ISPD – 2-C-methyl-D-erythritol 4-phosphate cytidylyltransferase, chloroplastic, Arabidopsis thaliana

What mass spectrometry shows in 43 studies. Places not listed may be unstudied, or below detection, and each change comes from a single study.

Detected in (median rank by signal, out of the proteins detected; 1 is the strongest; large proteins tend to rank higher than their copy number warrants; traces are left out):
* cultured cells — no. 890 of 3100 (2 studies, 530 to 1300)
* cell suspension culture — no. 1200 of 4800 (1 study)
* leaf — no. 1200 of 2900 (10 studies, middle half 720 to 1300)
* seedling — no. 1900 of 4900 (13 studies, middle half 1400 to 2300)
* rosette — no. 1800 of 3800 (3 studies, 1300 to 3700)
* shoot — no. 2000 of 4400 (5 studies, 1200 to 2900)
* seed — no. 2800 of 7800 (1 study)
* seedling (Arabidopsis thaliana with Actinacidiphila bryophytorum) — no. 1600 of 2400 (1 study)
* seedling (Arabidopsis thaliana with Actinacidiphila cocklensis) — no. 1600 of 2400 (1 study)
* leaf epidermis (Arabidopsis thaliana with Fusarium graminearum) — no. 2400 of 3600 (1 study)
* whole plant — no. 2800 of 4800 (4 studies, 1900 to 5200)

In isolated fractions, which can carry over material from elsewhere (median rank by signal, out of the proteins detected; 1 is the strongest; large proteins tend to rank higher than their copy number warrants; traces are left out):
* cell suspension culture, soluble fraction — no. 860 of 6000 (1 study)
* seed, monosomes — no. 1300 of 5900 (1 study)

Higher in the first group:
* seeds of Arabidopsis thaliana accession Cvi-0 vs seeds of Arabidopsis thaliana accession Col-0; Cvi-0 vs Col-0, imbibed seeds, monosomal fraction: 3.5x (n=3)
* seeds of Arabidopsis thaliana accession Cvi-0 vs seeds of Arabidopsis thaliana accession Col-0; Cvi-0 vs Col-0, imbibed seeds, polysomal fraction: 2.1x (n=3)
* whole seedlings of Arabidopsis thaliana Col-0 grown 3 days in the dark; 24 h white light vs 0 h (etiolated): 1.7x (n=3)
* whole seedlings of Arabidopsis thaliana Col-0 grown 3 days in the dark; 48 h white light vs 0 h (etiolated): 1.9x (n=3)
* whole seedlings of Arabidopsis thaliana Col-0 grown 3 days in the dark; 72 h white light vs 0 h (etiolated): 2.1x (n=3)
* whole seedlings of Arabidopsis thaliana Col-0 grown 3 days in the dark; 96 h white light vs 0 h (etiolated): 2.3x (n=3)
* 3-day-old Arabidopsis thaliana seedlings; heterozygous uS10c deletion vs wild type: quantified only in uS10c het (n=3)
* Arabidopsis thaliana plants; carbon starvation vs control with carbon, in atg8 nine-gene mutant: 1.6x (n=4)
* Arabidopsis thaliana plants; nitrogen starvation vs control with nitrogen, in atg8 nine-gene mutant: 1.7x (n=4)

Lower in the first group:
* rosette leaves of hydroponically grown Arabidopsis thaliana Col-0 plants; iron deficiency vs control: 1.7x (n=4)
* rosette leaves of hydroponically grown Arabidopsis thaliana Col-0 plants; simultaneous copper and iron deficiency vs control: 1.7x (n=4)
* seeds of Arabidopsis thaliana accession Col-0; imbibed (48 h) vs freshly harvested seeds, polysomal fraction: 2.7x (n=3)
* 6-day-old Arabidopsis thaliana Col-0 seedlings; lincomycin vs untreated, in Col-0: 2.5x (n=3)
* 6-day-old Arabidopsis thaliana gun1-102 mutant seedlings; lincomycin vs untreated, in gun1-102 mutant: quantified only in gun1 control (n=3)
* whole Arabidopsis thaliana plants; var1-1 mutant vs wild type, under cold stress at 12 °C: 2.2x (n=3)
* shoots of 14-day-old Arabidopsis thaliana seedlings grown on MS Gelzan plates; proUBQ10::sfGFP-MfnG (OMY-producing) vs wild type: 1.8x (n=3)